Title: GTP-binding protein (NCU03066) in Neurospora crassa [Q7SCS5]

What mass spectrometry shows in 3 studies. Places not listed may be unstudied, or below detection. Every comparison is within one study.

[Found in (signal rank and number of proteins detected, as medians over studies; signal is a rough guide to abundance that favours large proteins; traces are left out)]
mycelium | no. 1100 of 3600 (1 study)
cultured cells | no. 1400 of 3200 (2 studies, 630 to 2100)
conidia | no. 2400 of 3600 (1 study)